Sus scrofa NCBP1 Nuclear cap binding protein subunit 1 [A0A5G2QS54]

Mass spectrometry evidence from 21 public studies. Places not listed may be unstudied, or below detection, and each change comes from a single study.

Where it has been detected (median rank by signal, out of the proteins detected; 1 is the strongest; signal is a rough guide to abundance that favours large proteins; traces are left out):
heart	no. 140 of 1400 (1 study)
endometrium	no. 580 of 5100 (1 study)
lung	no. 830 of 4600 (1 study)
pancreatic ductal organoids	no. 1300 of 8300 (1 study)
skeletal muscle	no. 490 of 780 (1 study)
peripheral blood mononuclear cells	no. 1100 of 2800 (1 study)
granulosa cells	no. 1300 of 3700 (2 studies, 1200 to 1400)
vocal fold	no. 880 of 1600 (1 study)
liver	no. 1700 of 5600 (1 study)
IPEC-J2 cells (Sus scrofa with Salmonella enterica)	no. 1100 of 2100 (1 study)
artery	no. 1100 of 2100 (1 study)
anterior pituitary cells	no. 2100 of 6400 (1 study)
jejunum	no. 1600 of 3500 (1 study)
IPEC-J2 cells	no. 1300 of 2000 (1 study)
pituitary gland	no. 2300 of 6400 (1 study)
pancreas	no. 2400 of 6500 (2 studies, 1400 to 3500)
ileum	no. 1800 of 3300 (1 study)
lung lower lobe	no. 1800 of 3200 (1 study)
stomach fundus	no. 1600 of 2400 (1 study)
lung upper lobe	no. 1800 of 2900 (1 study)
longissimus dorsi muscle	no. 2400 of 5100 (1 study)
distal colon	no. 1900 of 3200 (1 study)
duodenum	no. 2000 of 3500 (1 study)
airway leukocytes	no. 1700 of 2400 (1 study)
lung	no. 3100 of 6100 (1 study)